Zdhhc5 Palmitoyltransferase ZDHHC5, Rattus norvegicus

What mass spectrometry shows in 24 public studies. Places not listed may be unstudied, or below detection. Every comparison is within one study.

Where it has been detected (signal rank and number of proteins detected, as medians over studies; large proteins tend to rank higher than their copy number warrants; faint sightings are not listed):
- lateral septum [#1900 of 3800 (1 study)]
- cerebellum molecular layer [#2400 of 5100 (1 study)]
- neurointermediate lobe of pituitary [#3000 of 7400 (2 studies)]
- hippocampus [#3500 of 8500 (2 studies, 3000 to 4000)]
- cerebellar white matter [#2700 of 4900 (1 study)]
- brain [#3000 of 6100 (2 studies, 2700 to 3300)]
- atrial cardiomyocytes [#2600 of 4400 (1 study)]
- heart [#3300 of 6400 (3 studies, 1300 to 3500)]
- INS-1E cells [#4300 of 10000 (1 study)]
- frontal cortex [#3000 of 4800 (1 study)]
- medial prefrontal cortex [#3100 of 4500 (1 study)]
- nucleus accumbens [#3700 of 5900 (2 studies, 2800 to 4600)]
- glomerulus [#3800 of 6200 (1 study)]
- bone marrow mesenchymal stromal cells [#4200 of 7300 (1 study)]
- spinal cord [#3800 of 6000 (2 studies, 3400 to 4300)]
- kidney tubules [#3800 of 5900 (1 study)]
- left atrium [#3900 of 5600 (1 study)]

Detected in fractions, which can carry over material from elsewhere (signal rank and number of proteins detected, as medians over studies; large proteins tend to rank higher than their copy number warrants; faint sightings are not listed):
- L6 myoblasts, membranes [#760 of 6200 (1 study)]
- INS-1E cells, nucleus [#1700 of 9300 (1 study)]

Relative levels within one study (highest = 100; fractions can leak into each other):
- fractions of INS-1E cells: nucleus 100, membranes 35, whole 22, cytoplasm 9

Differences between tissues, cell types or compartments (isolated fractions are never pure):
- cytoplasm vs total lysate, in Rattus norvegicus INS-1E cells: 3.7× lower (n=3)
- nucleus vs total lysate, in Rattus norvegicus INS-1E cells: 4.2× higher (n=3)

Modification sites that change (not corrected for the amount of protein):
- S345 phosphorylation (Q2THW7): aripiprazole vs untreated, in differentiated rat L6 myotubes: quantified only in aripiprazole (n=4)
- S415 phosphorylation (Q2THW7): DNP vs untreated, in differentiated rat L6 myotubes: 2.4× lower (n=4)
- S415 phosphorylation (Q2THW7): TPA vs untreated, in differentiated rat L6 myotubes: 5.5× higher (n=3)
- S425 phosphorylation (Q2THW7): aripiprazole vs untreated, in differentiated rat L6 myotubes: 11× lower (n=4)
- S429 phosphorylation (Q2THW7): hyperosmotic stress vs untreated, in differentiated rat L6 myotubes: 3.2× lower (n=3)
- S432 phosphorylation (Q2THW7): hyperosmotic stress vs untreated, in differentiated rat L6 myotubes: 1.7× lower (n=3)
- S529 phosphorylation (Q2THW7): myocardial hypertrophy and fibrosis model vs control, in rat cardiac cells in an in vitro model of myocardial hypertrophy and fibrosis: 1.5× higher (n=3)
- S684 phosphorylation (Q2THW7): DNP vs untreated, in differentiated rat L6 myotubes: 2.4× lower (n=4)